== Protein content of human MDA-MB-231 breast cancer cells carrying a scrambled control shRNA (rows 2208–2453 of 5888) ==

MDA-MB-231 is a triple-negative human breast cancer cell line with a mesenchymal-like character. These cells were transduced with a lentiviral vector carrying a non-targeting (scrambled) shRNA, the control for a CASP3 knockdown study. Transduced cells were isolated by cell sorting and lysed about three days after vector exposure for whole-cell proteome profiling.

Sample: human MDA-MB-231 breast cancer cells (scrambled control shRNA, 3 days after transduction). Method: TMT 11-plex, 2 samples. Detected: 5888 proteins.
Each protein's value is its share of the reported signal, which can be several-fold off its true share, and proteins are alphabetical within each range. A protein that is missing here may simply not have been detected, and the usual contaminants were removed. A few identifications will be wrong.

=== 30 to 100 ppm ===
AARSD1 (Alanyl-tRNA editing protein Aarsd1) [Q9BTE6]; AATF (Protein AATF) [Q9NY61]; ACOT2 (Acyl-coenzyme A thioesterase 2, mitochondrial) [P49753]; ADISSP (Adipose-secreted signaling protein) [Q9GZN8]; ADO (2-aminoethanethiol dioxygenase) [Q96SZ5]; ALDH4A1 (Delta-1-pyrroline-5-carboxylate dehydrogenase, mitochondrial) [P30038]; AP1B1 (AP-1 complex subunit beta-1) [Q10567]; APLP2 (Amyloid beta precursor like protein 2) [Q06481]; ATAD1 (Outer mitochondrial transmembrane helix translocase) [Q8NBU5]; ATP6V0D1 (V-type proton ATPase subunit d 1) [P61421]; BABAM1 (BRISC and BRCA1-A complex member 1) [Q9NWV8]; BAD (Bcl2-associated agonist of cell death) [Q92934]; BCL11B (B-cell lymphoma/leukemia 11B) [Q9C0K0]; BIRC5 (Baculoviral IAP repeat-containing protein 5) [O15392]; BMS1 (Ribosome biogenesis protein BMS1 homolog) [Q14692]; BYSL (Bystin) [Q13895]; C11orf68 (UPF0696 protein C11orf68) [Q9H3H3]; C3 (Complement C3) [P01024]; C6orf132 (Uncharacterized protein C6orf132) [Q5T0Z8]; CCDC22 (Coiled-coil domain-containing protein 22) [O60826]; CCDC86 (Coiled-coil domain-containing protein 86) [Q9H6F5]; CCDC9B (Coiled-coil domain-containing protein 9B) [Q6ZUT6].
CCNB1 (G2/mitotic-specific cyclin-B1) [P14635]; CCND1 (G1/S-specific cyclin-D1) [P24385]; CD151 (CD151 antigen) [P48509]; CDC16 (Cell division cycle protein 16 homolog) [Q13042]; CDC42BPA (Serine/threonine-protein kinase MRCK alpha) [Q5VT25]; CDK5RAP3 (CDK5 regulatory subunit-associated protein 3) [Q96JB5]; CDK6 (Cyclin-dependent kinase 6) [Q00534]; CETN2 (Centrin-2) [P41208]; CHMP1B (Charged multivesicular body protein 1b) [Q7LBR1]; CHTOP (Chromatin target of PRMT1 protein) [Q9Y3Y2]; CISD1 (CDGSH iron-sulfur domain-containing protein 1) [Q9NZ45]; CLIP2 (CAP-Gly domain-containing linker protein 2) [Q9UDT6]; CMBL (Carboxymethylenebutenolidase homolog) [Q96DG6]; CMC2 (COX assembly mitochondrial protein 2 homolog) [Q9NRP2]; COA6 (Cytochrome c oxidase assembly factor 6 homolog) [Q5JTJ3]; COG2 (Conserved oligomeric Golgi complex subunit 2) [Q14746]; COPG2 (Coatomer subunit gamma-2) [Q9UBF2]; COX17 (Cytochrome c oxidase copper chaperone) [Q14061]; CRABP2 (Cellular retinoic acid-binding protein 2) [P29373]; CSNK1D (Casein kinase I isoform delta) [P48730]; CSNK2A1 (Casein kinase II subunit alpha) [P68400]; DAXX (Death domain-associated protein 6) [Q9UER7].
DDX56 (Probable ATP-dependent RNA helicase DDX56) [Q9NY93]; DFFA (DNA fragmentation factor subunit alpha) [O00273]; DGKA (Diacylglycerol kinase alpha) [P23743]; DIS3L2 (DIS3-like exonuclease 2) [Q8IYB7]; DNAAF10 (Dynein axonemal assembly factor 10) [Q96MX6]; DNPH1 (5-hydroxymethyl-dUMP N-hydrolase) [O43598]; DPP9 (Dipeptidyl peptidase 9) [Q86TI2]; ECI1 (Enoyl-CoA delta isomerase 1, mitochondrial) [P42126]; EDIL3 (EGF-like repeat and discoidin I-like domain-containing protein 3) [O43854]; EIPR1 (EARP and GARP complex-interacting protein 1) [Q53HC9]; ELOC (Elongin-C) [Q15369]; EMC2 (ER membrane protein complex subunit 2) [Q15006]; EML2 (Echinoderm microtubule-associated protein-like 2) [O95834]; EPN1 (Epsin-1) [Q9Y6I3]; FAM114A2 (Protein FAM114A2) [Q9NRY5]; FAM98A (Protein FAM98A) [Q8NCA5]; FBLIM1 (Filamin-binding LIM protein 1) [Q8WUP2]; FHL1 (Four and a half LIM domains protein 1) [Q13642]; FIP1L1 (Pre-mRNA 3'-end-processing factor FIP1) [Q6UN15]; FKBP15 (FK506-binding protein 15) [Q5T1M5]; FOXK1 (Forkhead box protein K1) [P85037]; GALK1 (Galactokinase) [P51570].
GAPVD1 (GTPase-activating protein and VPS9 domain-containing protein 1) [Q14C86]; GID8 (Glucose-induced degradation protein 8 homolog) [Q9NWU2]; GLRX5 (Glutaredoxin-related protein 5, mitochondrial) [Q86SX6]; GNAS (Guanine nucleotide-binding protein G(s) subunit alpha isoforms XLas) [Q5JWF2]; GNL2 (Nucleolar GTP-binding protein 2) [Q13823]; GNS (N-acetylglucosamine-6-sulfatase) [P15586]; GOLIM4 (Golgi integral membrane protein 4) [O00461]; GOLM1 (Golgi membrane protein 1) [Q8NBJ4]; H1-3 (Histone H1.3) [P16402]; HEBP2 (Heme-binding protein 2) [Q9Y5Z4]; HMGA2 (High mobility group protein HMGI-C) [P52926]; HMGN5 (High mobility group nucleosome-binding domain-containing protein 5) [P82970]; HSPBP1 (Hsp70-binding protein 1) [Q9NZL4]; HTATIP2 (Protein HTATIP2) [Q9BUP3]; ILKAP (Integrin-linked kinase-associated serine/threonine phosphatase 2C) [Q9H0C8]; IQGAP3 (Ras GTPase-activating-like protein IQGAP3) [Q86VI3]; JUNB (Transcription factor JunB) [P17275]; KDM3B (Lysine-specific demethylase 3B) [Q7LBC6]; KGD4 (Alpha-ketoglutarate dehydrogenase component 4) [P82909]; KIF20B (Kinesin-like protein KIF20B) [Q96Q89]; KIFBP (KIF-binding protein) [Q96EK5]; KRI1 (Protein KRI1 homolog) [Q8N9T8].
LACTB2 (Endoribonuclease LACTB2) [Q53H82]; LAMP1 (Lysosome-associated membrane glycoprotein 1) [P11279]; LBR (Delta(14)-sterol reductase LBR) [Q14739]; LCN2 (Neutrophil gelatinase-associated lipocalin) [P80188]; LDLR (Low-density lipoprotein receptor) [P01130]; LGALS8 (Galectin-8) [O00214]; LSM4 (U6 snRNA-associated Sm-like protein LSm4) [Q9Y4Z0]; LSS (Lanosterol synthase) [P48449]; LUC7L3 (Luc7-like protein 3) [O95232]; LYPLA1 (Acyl-protein thioesterase 1) [O75608]; MAN2B1 (Lysosomal alpha-mannosidase) [O00754]; MAP2 (Microtubule-associated protein 2) [P11137]; MAP2K2 (Dual specificity mitogen-activated protein kinase kinase 2) [P36507]; MAP4K5 (Mitogen-activated protein kinase kinase kinase kinase 5) [Q9Y4K4]; MAPKAP1 (Target of rapamycin complex 2 subunit MAPKAP1) [Q9BPZ7]; MAPRE2 (Microtubule-associated protein RP/EB family member 2) [Q15555]; MEAK7 (MTOR-associated protein MEAK7) [Q6P9B6]; METTL3 (N(6)-adenosine-methyltransferase catalytic subunit METTL3) [Q86U44]; MMP1 (Interstitial collagenase) [P03956]; MORF4L1 (Mortality factor 4-like protein 1) [Q9UBU8]; MRPL13 (Large ribosomal subunit protein uL13m) [Q9BYD1]; MRPL19 (Large ribosomal subunit protein bL19m) [P49406].
MRPL2 (Large ribosomal subunit protein uL2m) [Q5T653]; MRPL22 (Large ribosomal subunit protein uL22m) [Q9NWU5]; MRPL23 (Large ribosomal subunit protein uL23m) [Q16540]; MRPL38 (Large ribosomal subunit protein mL38) [Q96DV4]; MRPL41 (Large ribosomal subunit protein mL41) [Q8IXM3]; MRPL45 (Large ribosomal subunit protein mL45) [Q9BRJ2]; MRPS35 (Small ribosomal subunit protein mS35) [P82673]; MRPS7 (Small ribosomal subunit protein uS7m) [Q9Y2R9]; MRRF (Ribosome-recycling factor, mitochondrial) [Q96E11]; MT1E (Metallothionein-1E) [P04732]; MVK (Mevalonate kinase) [Q03426]; MYEF2 (Myelin expression factor 2) [Q9P2K5]; NACC1 (Nucleus accumbens-associated protein 1) [Q96RE7]; NCAPD2 (Condensin complex subunit 1) [Q15021]; NCBP1 (Nuclear cap-binding protein subunit 1) [Q09161]; NCKAP1 (Nck-associated protein 1) [Q9Y2A7]; NCOA5 (Nuclear receptor coactivator 5) [Q9HCD5]; NDUFA2 (NADH dehydrogenase [ubiquinone] 1 alpha subcomplex subunit 2) [O43678]; NDUFA9 (NADH dehydrogenase [ubiquinone] 1 alpha subcomplex subunit 9, mitochondrial) [Q16795]; NDUFS2 (NADH dehydrogenase [ubiquinone] iron-sulfur protein 2, mitochondrial) [O75306]; NDUFS4 (NADH dehydrogenase [ubiquinone] iron-sulfur protein 4, mitochondrial) [O43181]; NELFA (Negative elongation factor A) [Q9H3P2].
NENF (Neudesin) [Q9UMX5]; NHLRC2 (NHL repeat-containing protein 2) [Q8NBF2]; NMT2 (Glycylpeptide N-tetradecanoyltransferase 2) [O60551]; NOL11 (Nucleolar protein 11) [Q9H8H0]; NPM3 (Nucleoplasmin-3) [O75607]; NQO2 (Ribosyldihydronicotinamide dehydrogenase [quinone]) [P16083]; NRBP1 (Nuclear receptor-binding protein) [Q9UHY1]; NRP1 (Neuropilin-1) [O14786]; NUMB (Protein numb homolog) [P49757]; NUP107 (Nuclear pore complex protein Nup107) [P57740]; NUP133 (Nuclear pore complex protein Nup133) [Q8WUM0]; NUP37 (Nucleoporin Nup37) [Q8NFH4]; OARD1 (ADP-ribose glycohydrolase OARD1) [Q9Y530]; OSGEP (tRNA N6-adenosine threonylcarbamoyltransferase) [Q9NPF4]; OXCT1 (Succinyl-CoA:3-ketoacid coenzyme A transferase 1, mitochondrial) [P55809]; P4HA2 (Prolyl 4-hydroxylase subunit alpha-2) [O15460]; PABPN1 (Polyadenylate-binding protein 2) [Q86U42]; PAK4 (Serine/threonine-protein kinase PAK 4) [O96013]; PAX7 (Paired box protein Pax-7) [P23759]; PAXX (Protein PAXX) [Q9BUH6]; PBRM1 (Protein polybromo-1) [Q86U86]; PDE4DIP (Myomegalin) [Q5VU43].
PDPR (Pyruvate dehydrogenase phosphatase regulatory subunit, mitochondrial) [Q8NCN5]; PIK3C3 (Phosphatidylinositol 3-kinase catalytic subunit type 3) [Q8NEB9]; PMPCB (Mitochondrial-processing peptidase subunit beta) [O75439]; PNPO (Pyridoxine-5'-phosphate oxidase) [Q9NVS9]; POLR2C (DNA-directed RNA polymerase II subunit RPB3) [P19387]; POLR2D (DNA-directed RNA polymerase II subunit RPB4) [O15514]; PPFIA1 (Liprin-alpha-1) [Q13136]; PPIL3 (Peptidyl-prolyl cis-trans isomerase-like 3) [Q9H2H8]; PPM1A (Protein phosphatase 1A) [P35813]; PPP1R21 (Protein phosphatase 1 regulatory subunit 21) [Q6ZMI0]; PPP6C (Serine/threonine-protein phosphatase 6 catalytic subunit) [O00743]; PPT1 (Palmitoyl-protein thioesterase 1) [P50897]; PRP4K (Serine/threonine-protein kinase PRP4 homolog) [Q13523]; PSTPIP2 (Proline-serine-threonine phosphatase-interacting protein 2) [Q9H939]; QNG1 (Queuosine 5'-phosphate N-glycosylase/hydrolase) [Q5T6V5]; RAB35 (Ras-related protein Rab-35) [Q15286]; RAB3GAP2 (Rab3 GTPase-activating protein non-catalytic subunit) [Q9H2M9]; RAB5B (Ras-related protein Rab-5B) [P61020]; RAB8A (Ras-related protein Rab-8A) [P61006]; RABEP2 (Rab GTPase-binding effector protein 2) [Q9H5N1]; RABGGTA (Geranylgeranyl transferase type-2 subunit alpha) [Q92696]; RAD23A (UV excision repair protein RAD23 homolog A) [P54725].
RAP1GDS1 (Rap1 GTPase-GDP dissociation stimulator 1) [P52306]; RBBP6 (E3 ubiquitin-protein ligase RBBP6) [Q7Z6E9]; RBFOX2 (RNA binding protein fox-1 homolog 2) [O43251]; RBM26 (RNA-binding protein 26) [Q5T8P6]; RBM6 (RNA-binding protein 6) [P78332]; REPS1 (RalBP1-associated Eps domain-containing protein 1) [Q96D71]; RNGTT (mRNA-capping enzyme) [O60942]; RPL36AL (Ribosomal protein eL42-like) [Q969Q0]; RPL39 (Large ribosomal subunit protein eL39) [P62891]; RPN2 (Dolichyl-diphosphooligosaccharide--protein glycosyltransferase subunit 2) [P04844]; RPRD1A (Regulation of nuclear pre-mRNA domain-containing protein 1A) [Q96P16]; RRM2 (Ribonucleoside-diphosphate reductase subunit M2) [P31350]; RTF1 (RNA polymerase-associated protein RTF1 homolog) [Q92541]; SAP30BP (SAP30-binding protein) [Q9UHR5]; SARS2 (Serine--tRNA ligase, mitochondrial) [Q9NP81]; SCYL1 (N-terminal kinase-like protein) [Q96KG9]; SEL1L (Protein sel-1 homolog 1) [Q9UBV2]; SERF2 (Small EDRK-rich factor 2) [P84101]; SETD7 (Histone-lysine N-methyltransferase SETD7) [Q8WTS6]; SH2D4A (SH2 domain-containing protein 4A) [Q9H788]; SKIC8 (Superkiller complex protein 8) [Q9GZS3]; SLFN5 (Schlafen family member 5) [Q08AF3].
SMAD4 (Mothers against decapentaplegic homolog 4) [Q13485]; SMN1 (Survival motor neuron protein) [Q16637]; SNX30 (Sorting nexin-30) [Q5VWJ9]; SORBS2 (Sorbin and SH3 domain-containing protein 2) [O94875]; SPART (Spartin) [Q8N0X7]; SPTLC1 (Serine palmitoyltransferase 1) [O15269]; SQSTM1 (Sequestosome-1) [Q13501]; SRRM1 (Serine/arginine repetitive matrix protein 1) [Q8IYB3]; SRSF10 (Serine/arginine-rich splicing factor 10) [O75494]; SRSF5 (Serine/arginine-rich splicing factor 5) [Q13243]; SRSF7 (Serine/arginine-rich splicing factor 7) [Q16629]; STAM2 (Signal transducing adapter molecule 2) [O75886]; STRN (Striatin) [O43815]; STX4 (Syntaxin-4) [Q12846]; STX5 (Syntaxin-5) [Q13190]; STXBP1 (Syntaxin-binding protein 1) [P61764]; SURF6 (Surfeit locus protein 6) [O75683]; SYMPK (Symplekin) [Q92797]; SYNJ2 (Synaptojanin-2) [O15056]; TACC2 (Transforming acidic coiled-coil-containing protein 2) [O95359]; TACO1 (Translational activator of cytochrome c oxidase 1) [Q9BSH4]; TACSTD2 (Tumor-associated calcium signal transducer 2) [P09758].
TARS2 (Threonine--tRNA ligase, mitochondrial) [Q9BW92]; TBC1D13 (TBC1 domain family member 13) [Q9NVG8]; TFIP11 (Tuftelin-interacting protein 11) [Q9UBB9]; TGFB1 (Transforming growth factor beta-1 proprotein) [P01137]; THOC2 (THO complex subunit 2) [Q8NI27]; THOC7 (THO complex subunit 7) [Q6I9Y2]; TMX1 (Thioredoxin-related transmembrane protein 1) [Q9H3N1]; TOLLIP (Toll-interacting protein) [Q9H0E2]; TOMM40 (Mitochondrial import receptor subunit TOM40 homolog) [O96008]; TRIM29 (Tripartite motif-containing protein 29) [Q14134]; TRIP4 (Activating signal cointegrator 1) [Q15650]; TRMT112 (Multifunctional methyltransferase subunit TRM112-like protein) [Q9UI30]; TSG101 (Tumor susceptibility gene 101 protein) [Q99816]; TST (Thiosulfate sulfurtransferase) [Q16762]; TUBG1 (Tubulin gamma-1 chain) [P23258]; TYMP (Thymidine phosphorylase) [P19971]; UBE2V1 (Ubiquitin-conjugating enzyme E2 variant 1) [Q13404]; USP16 (Ubiquitin carboxyl-terminal hydrolase 16) [Q9Y5T5]; VAMP3 (Vesicle-associated membrane protein 3) [Q15836]; VPS16 (Vacuolar protein sorting-associated protein 16 homolog) [Q9H269]; VPS25 (Vacuolar protein-sorting-associated protein 25) [Q9BRG1]; VPS35 (Vacuolar protein sorting-associated protein 35) [Q96QK1].
WASL (Actin nucleation-promoting factor WASL) [O00401]; WDR77 (Methylosome protein WDR77) [Q9BQA1]; WTAP (Pre-mRNA-splicing regulator WTAP) [Q15007]; ZC3H18 (Zinc finger CCCH domain-containing protein 18) [Q86VM9].